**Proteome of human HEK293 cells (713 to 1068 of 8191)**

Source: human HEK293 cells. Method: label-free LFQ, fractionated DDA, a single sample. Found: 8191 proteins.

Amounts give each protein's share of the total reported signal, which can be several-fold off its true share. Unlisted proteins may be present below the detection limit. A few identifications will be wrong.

713. Q59EC0 Double-stranded RNA-specific adenosine deaminase — 290 ppm
714. DNM1L [O00429] — 290 ppm
715. ENSA [O43768] — 290 ppm
716. UHRF1 [Q96T88] — 290 ppm
717. SF3A2 [Q15428] — 290 ppm
718. DLD [P09622] — 290 ppm
719. GTPBP4 [Q9BZE4] — 290 ppm
720. MYL12B/MYL12A [O14950] — 290 ppm
721. SEPT9 [Q1WWK5] — 290 ppm
722. A0A384MDZ8 Alpha-aminoadipic semialdehyde dehydrogenase — 290 ppm
723. ISYNA1 [Q9NPH2] — 290 ppm
724. CAPRIN1 [Q14444] — 290 ppm
725. LMAN1 [P49257] — 280 ppm
726. FXR1 [P51114] — 280 ppm
727. SMARCA4 [P51532] — 280 ppm
728. ESD [P10768] — 280 ppm
729. SMARCC2 [Q8TAQ2] — 280 ppm
730. FARSA [Q9Y285] — 280 ppm
731. BTF3 [P20290] — 280 ppm
732. MTA2 [O94776] — 280 ppm
733. NDUFS1 [P28331] — 280 ppm
734. ERP44 [Q9BS26] — 280 ppm
735. GEMIN5 [Q8TEQ6] — 280 ppm
736. EBNA1BP2 [Q99848] — 280 ppm
737. PSME3 [P61289] — 280 ppm
738. SUPT6H [Q7KZ85] — 280 ppm
739. ACTR2 [P61160] — 280 ppm
740. TIMM13 [Q9Y5L4] — 270 ppm
741. PPAT [Q06203] — 270 ppm
742. MSH2 [P43246] — 270 ppm
743. DPYSL2 [Q16555] — 270 ppm
744. FAU [P62861] — 270 ppm
745. DYNLL1 [P63167] — 270 ppm
746. NUDT21 [O43809] — 270 ppm
747. AIMP2 [Q13155] — 270 ppm
748. SNRPG/SNRPGP15 [P62308] — 270 ppm
749. AFDN [P55196] — 270 ppm
750. KRAS [P01116] — 270 ppm
751. ESYT1 [Q9BSJ8] — 270 ppm
752. SUGT1 [Q9Y2Z0] — 270 ppm
753. MTHFD1L [Q6UB35] — 270 ppm
754. NAP1L4 [Q99733] — 270 ppm
755. RPL35 [P42766] — 270 ppm
756. TMED10 [P49755] — 270 ppm
757. IARS2 [Q9NSE4] — 270 ppm
758. UBTF [P17480] — 260 ppm
759. H2AC21 [Q8IUE6] — 260 ppm
760. ANXA11 [Q6ICS0] — 260 ppm
761. RPS15 [P62841] — 260 ppm
762. LRRC47 [Q8N1G4] — 260 ppm
763. ALDH9A1 [P49189] — 260 ppm
764. SOD2 [P04179] — 260 ppm
765. FDPS [P14324] — 260 ppm
766. NDUFS2 [O75306] — 260 ppm
767. PUF60 [Q9UHX1] — 260 ppm
768. CHORDC1 [Q9UHD1] — 260 ppm
769. MARCKSL1 [P49006] — 260 ppm
770. UBAP2L [Q14157] — 260 ppm
771. PRPS1 [P60891] — 260 ppm
772. DLAT [P10515] — 260 ppm
773. NCBP1 [Q09161] — 260 ppm
774. TRA2B [P62995] — 260 ppm
775. RRP12 [Q5JTH9] — 260 ppm
776. RPL38 [P63173] — 260 ppm
777. AIMP1 [Q12904] — 260 ppm
778. SON [P18583] — 260 ppm
779. CORO1C [Q9ULV4] — 260 ppm
780. LYAR [Q9NX58] — 260 ppm
781. SNRPB2 [P08579] — 250 ppm
782. NUDT5 [Q9UKK9] — 250 ppm
783. CBS [P35520] — 250 ppm
784. CSNK2A1/CSNK2A3 [P68400] — 250 ppm
785. DKFZp686P17171 [Q63HR1] — 250 ppm
786. SLC25A3 [Q00325] — 250 ppm
787. RRBP1 [Q9P2E9] — 250 ppm
788. IDH3A [P50213] — 250 ppm
789. ANXA7 [P20073] — 250 ppm
790. EIF3H [O15372] — 250 ppm
791. COPS2 [P61201] — 250 ppm
792. TUBG1 [P23258] — 250 ppm
793. NME1 [P15531] — 250 ppm
794. ATP5PD [O75947] — 250 ppm
795. JPT2 [Q9H910] — 250 ppm
796. RRP1 [P56182] — 250 ppm
797. UBE2I [P63279] — 250 ppm
798. RPA1 [P27694] — 250 ppm
799. SEC63 [Q9UGP8] — 250 ppm
800. PSMB2 [P49721] — 250 ppm
801. PFKM [P08237] — 250 ppm
802. UGDH [O60701] — 250 ppm
803. SNRPA [P09012] — 250 ppm
804. KLC1 [Q07866] — 250 ppm
805. VDAC3 [Q9Y277] — 250 ppm
806. VAPA [Q9P0L0] — 250 ppm
807. PTPN11 [Q06124] — 250 ppm
808. EMD [P50402] — 250 ppm
809. IGF2BP3 [O00425] — 250 ppm
810. CKMT1A [P12532] — 250 ppm
811. NRDC [O43847] — 240 ppm
812. PREP [P48147] — 240 ppm
813. ACTR1A [P61163] — 240 ppm
814. TRMT10C [Q7L0Y3] — 240 ppm
815. HP1BP3 [Q5SSJ5] — 240 ppm
816. CPSF6 [Q16630] — 240 ppm
817. TBCB [Q99426] — 240 ppm
818. CNOT1 [A5YKK6] — 240 ppm
819. TIMM44 [O43615] — 240 ppm
820. CRKL [P46109] — 240 ppm
821. SLC25A13 [Q9UJS0] — 240 ppm
822. RNPEP [Q9H4A4] — 240 ppm
823. CNN3 [Q15417] — 240 ppm
824. FTSJ3 [Q8IY81] — 240 ppm
825. PRPF4 [O43172] — 240 ppm
826. GOLGB1 [Q14789] — 240 ppm
827. DDX42 [Q86XP3] — 240 ppm
828. UROD [P06132] — 240 ppm
829. RRM1 [P23921] — 240 ppm
830. EIF4E [P06730] — 240 ppm
831. PNPT1 [Q8TCS8] — 240 ppm
832. POLR2A [P24928] — 240 ppm
833. DIS3 [Q9Y2L1] — 240 ppm
834. STAU1 [O95793] — 240 ppm
835. GFPT1 [Q06210] — 240 ppm
836. NNT [Q13423] — 240 ppm
837. SCP2 [P22307] — 240 ppm
838. NAA50 [Q9GZZ1] — 240 ppm
839. PFKL [P17858] — 240 ppm
840. BLMH [Q13867] — 230 ppm
841. UTRN [P46939] — 230 ppm
842. SNRNP40 [Q96DI7] — 230 ppm
843. CCDC47 [Q96A33] — 230 ppm
844. ATP5PB [P24539] — 230 ppm
845. GOT1 [P17174] — 230 ppm
846. MTDH [Q86UE4] — 230 ppm
847. RTN4 [Q9NQC3] — 230 ppm
848. SLC25A6 [P12236] — 230 ppm
849. KCTD12 [Q96CX2] — 230 ppm
850. GRSF1 [Q12849] — 230 ppm
851. CPNE3 [O75131] — 230 ppm
852. BTF3L4 [Q96K17] — 230 ppm
853. ANXA1 [P04083] — 230 ppm
854. EIF6 [P56537] — 230 ppm
855. PSPC1 [Q8WXF1] — 230 ppm
856. TOP2B [Q02880] — 230 ppm
857. SUPT5H [O00267] — 230 ppm
858. BZW2 [Q9Y6E2] — 230 ppm
859. CHCHD3 [Q9NX63] — 230 ppm
860. SNRPD1 [P62314] — 230 ppm
861. TFAM [Q00059] — 230 ppm
862. RPS24 [P62847] — 230 ppm
863. GTF3C1 [Q12789] — 230 ppm
864. CLUH [O75153] — 230 ppm
865. DPYSL3 [Q14195] — 230 ppm
866. PMPCA [Q10713] — 230 ppm
867. CDKN2A [P42771] — 230 ppm
868. PSMD4 [Q5VWC4] — 230 ppm
869. EXOSC10 [Q01780] — 230 ppm
870. DPYSL5 [Q9BPU6] — 230 ppm
871. CDC42 [P60953] — 230 ppm
872. EEA1 [Q15075] — 230 ppm
873. ERP29 [P30040] — 230 ppm
874. TXLNA [P40222] — 220 ppm
875. DSTN [P60981] — 220 ppm
876. TBL3 [Q12788] — 220 ppm
877. ACP1 [P24666] — 220 ppm
878. U2SURP [O15042] — 220 ppm
879. SBDS [Q9Y3A5] — 220 ppm
880. DYNC1LI1 [Q9Y6G9] — 220 ppm
881. FKBP1A [P62942] — 220 ppm
882. SLC1A5 [Q15758] — 220 ppm
883. DYNC1I2 [Q13409] — 220 ppm
884. POLR2B [P30876] — 220 ppm
885. BAZ1A [Q9NRL2] — 220 ppm
886. GAPVD1 [Q14C86] — 220 ppm
887. DRG1 [Q9Y295] — 220 ppm
888. NUCKS1 [Q9H1E3] — 220 ppm
889. MCMBP [Q9BTE3] — 220 ppm
890. GRB2 [P62993] — 220 ppm
891. SLIRP [Q9GZT3] — 220 ppm
892. DDX23 [Q9BUQ8] — 220 ppm
893. ENAH [Q8N8S7] — 220 ppm
894. OPA1 [E5KLJ9] — 220 ppm
895. EPB41L3 [A0A0A0MRA8] — 220 ppm
896. EIF3K [Q9UBQ5] — 220 ppm
897. SLK [Q9H2G2] — 220 ppm
898. SGTA [O43765] — 220 ppm
899. UMPS [P11172] — 220 ppm
900. U2AF1 [Q01081] — 220 ppm
901. IGF2BP2 [Q9Y6M1] — 220 ppm
902. SORD [Q00796] — 220 ppm
903. XPOT [O43592] — 220 ppm
904. CBX5 [P45973] — 220 ppm
905. PPP6R3 [Q5H9R7] — 220 ppm
906. SYAP1 [Q96A49] — 210 ppm
907. PRPF40A [O75400] — 210 ppm
908. PRRC2A [P48634] — 210 ppm
909. TXNRD1 [Q16881] — 210 ppm
910. PGAM5 [Q96HS1] — 210 ppm
911. SRP68 [Q9UHB9] — 210 ppm
912. COPS4 [Q9BT78] — 210 ppm
913. SNRPC [P09234] — 210 ppm
914. DLST [P36957] — 210 ppm
915. LMAN2 [Q12907] — 210 ppm
916. PRDX5 [P30044] — 210 ppm
917. USO1 [O60763] — 210 ppm
918. B4DPV7 Cysteine--tRNA ligase, cytoplasmic — 210 ppm
919. NUP50 [Q9UKX7] — 210 ppm
920. CDK4 [P11802] — 210 ppm
921. ATXN10 [Q9UBB4] — 210 ppm
922. SART3 [Q15020] — 210 ppm
923. RBM28 [Q9NW13] — 210 ppm
924. UBA6 [A0AVT1] — 210 ppm
925. MOV10 [Q9HCE1] — 210 ppm
926. SF1 [Q15637] — 210 ppm
927. COX7A2 [P14406] — 210 ppm
928. LBR [Q14739] — 210 ppm
929. PABPN1 [Q86U42] — 210 ppm
930. HBS1L [Q9Y450] — 210 ppm
931. SEC61A1 [P61619] — 210 ppm
932. SRP54 [P61011] — 210 ppm
933. PNPO [Q9NVS9] — 210 ppm
934. DBN1 [Q16643] — 210 ppm
935. TXNDC5 [Q86UY0] — 210 ppm
936. ECI1 [P42126] — 210 ppm
937. MYO6 [A0A1Y0BRN3] — 210 ppm
938. CCAR1 [Q8IX12] — 210 ppm
939. PES1 [O00541] — 210 ppm
940. PSAP [P07602] — 210 ppm
941. XRN2 [Q9H0D6] — 210 ppm
942. PDAP1 [Q13442] — 210 ppm
943. RPS6KA3 [P51812] — 210 ppm
944. TOMM70 [O94826] — 210 ppm
945. CUL1 [Q13616] — 200 ppm
946. PPA2 [Q9H2U2] — 200 ppm
947. SLC16A1 [P53985] — 200 ppm
948. SMCHD1 [A6NHR9] — 200 ppm
949. ACTL6A [O96019] — 200 ppm
950. CTNND1 [O60716] — 200 ppm
951. PGM2 [Q96G03] — 200 ppm
952. PSME1 [Q06323] — 200 ppm
953. PELP1 [Q8IZL8] — 200 ppm
954. RPL36AL [Q969Q0] — 200 ppm
955. CMPK1 [P30085] — 200 ppm
956. CUL4B [Q13620] — 200 ppm
957. GRWD1 [Q9BQ67] — 200 ppm
958. TMX1 [Q9H3N1] — 200 ppm
959. TJP1 [Q07157] — 200 ppm
960. PRKAR2A [P13861] — 200 ppm
961. RDX [P35241] — 200 ppm
962. BZW1 [Q7L1Q6] — 200 ppm
963. TOMM40 [O96008] — 200 ppm
964. DDT/DDTL [P30046] — 200 ppm
965. UGGT1 [Q9NYU2] — 200 ppm
966. RIF1 [Q5UIP0] — 200 ppm
967. TRIP6 [Q15654] — 200 ppm
968. SF3B5 [Q9BWJ5] — 200 ppm
969. CYCS [P99999] — 200 ppm
970. CYFIP1 [Q7L576] — 200 ppm
971. RPS27L [Q71UM5] — 200 ppm
972. EDF1 [O60869] — 200 ppm
973. OK/KNS-cl.6 [Q8NI62] — 200 ppm
974. ECHS1 [P30084] — 190 ppm
975. ATP5PO [P48047] — 190 ppm
976. UBE2O [Q9C0C9] — 190 ppm
977. NSFL1C [Q9UNZ2] — 190 ppm
978. MRE11 [P49959] — 190 ppm
979. FANCI [Q9NVI1] — 190 ppm
980. ABCF2 [Q9UG63] — 190 ppm
981. PSMD12 [O00232] — 190 ppm
982. KPNA1 [P52294] — 190 ppm
983. TXNDC17 [Q9BRA2] — 190 ppm
984. ERO1A [Q96HE7] — 190 ppm
985. NDUFS3 [O75489] — 190 ppm
986. KPNA4 [O00629] — 190 ppm
987. PKN2 [Q16513] — 190 ppm
988. SUMO1 [P63165] — 190 ppm
989. NANS [Q9NR45] — 190 ppm
990. RAP1B/RAP1BL [P61224] — 190 ppm
991. WDR77 [Q9BQA1] — 190 ppm
992. EPB41 [P11171] — 190 ppm
993. H2AX/H2AC1 [P16104] — 190 ppm
994. SUCLG2 [Q96I99] — 190 ppm
995. TRIP13 [Q15645] — 190 ppm
996. NT5DC1 [Q5TFE4] — 190 ppm
997. NOMO1 [Q15155] — 190 ppm
998. AP2A1 [O95782] — 190 ppm
999. PYGB [P11216] — 190 ppm
1000. ZNF207 [O43670] — 190 ppm
1001. EDC4 [Q6P2E9] — 190 ppm
1002. GDI1 [P31150] — 190 ppm
1003. AP3D1 [O14617] — 190 ppm
1004. CPVL [Q9H3G5] — 190 ppm
1005. PPP1CB [P62140] — 190 ppm
1006. NCAPH [Q15003] — 190 ppm
1007. STT3A [P46977] — 190 ppm
1008. CLINT1 [A0A0S2Z5H3] — 190 ppm
1009. EWSR1 [Q01844] — 190 ppm
1010. PSMB3 [P49720] — 190 ppm
1011. CRYZ [Q08257] — 180 ppm
1012. FKBP5 [Q13451] — 180 ppm
1013. MTCH2 [Q9Y6C9] — 180 ppm
1014. BAG2 [O95816] — 180 ppm
1015. XPO7 [Q9UIA9] — 180 ppm
1016. THOP1 [P52888] — 180 ppm
1017. PM20D2 [Q8IYS1] — 180 ppm
1018. DDX19A [Q9NUU7] — 180 ppm
1019. FKBP10 [Q96AY3] — 180 ppm
1020. PSMB6 [P28072] — 180 ppm
1021. ZFR [Q96KR1] — 180 ppm
1022. EIF3M [Q7L2H7] — 180 ppm
1023. TFRC [P02786] — 180 ppm
1024. ZC3H15 [Q8WU90] — 180 ppm
1025. PCNP [Q8WW12] — 180 ppm
1026. YLPM1 [P49750] — 180 ppm
1027. CDV3 [Q9UKY7] — 180 ppm
1028. FAM98B [Q52LJ0] — 180 ppm
1029. HADH [Q16836] — 180 ppm
1030. NUP214 [P35658] — 180 ppm
1031. PGM3 [O95394] — 180 ppm
1032. TARS2 [Q9BW92] — 180 ppm
1033. RCN2 [Q14257] — 180 ppm
1034. CTNNA1 [P35221] — 180 ppm
1035. EIF1 [P41567] — 180 ppm
1036. SRSF10 [O75494] — 180 ppm
1037. HECTD1 [Q9ULT8] — 180 ppm
1038. TARDBP [Q13148] — 180 ppm
1039. CUL2 [Q13617] — 180 ppm
1040. NDUFA4 [O00483] — 180 ppm
1041. ACOT7 [O00154] — 180 ppm
1042. ATP6V1B2 [P21281] — 180 ppm
1043. PPIL4 [Q8WUA2] — 180 ppm
1044. SUCLG1 [P53597] — 180 ppm
1045. RAB6A [P20340] — 180 ppm
1046. FAM50A [Q14320] — 180 ppm
1047. DNAJA2 [O60884] — 180 ppm
1048. GNAS [P63092] — 180 ppm
1049. RELA [Q04206] — 180 ppm
1050. BAX [Q07812] — 180 ppm
1051. WDR18 [Q9BV38] — 180 ppm
1052. PIN1 [Q13526] — 180 ppm
1053. UBXN1 [Q04323] — 180 ppm
1054. MTPN [P58546] — 180 ppm
1055. UAP1 [Q16222] — 180 ppm
1056. KIF11 [P52732] — 180 ppm
1057. RAC1 [P63000] — 180 ppm
1058. RFC2 [P35250] — 180 ppm
1059. BAG6 [P46379] — 180 ppm
1060. NUTF2 [P61970] — 180 ppm
1061. POLR1A [O95602] — 180 ppm
1062. RPA2 [P15927] — 180 ppm
1063. ELP1 [O95163] — 180 ppm
1064. HMGB3 [O15347] — 180 ppm
1065. WDHD1 [O75717] — 180 ppm
1066. PSMB4 [P28070] — 180 ppm
1067. EML4 [Q9HC35] — 180 ppm
1068. CPOX [P36551] — 180 ppm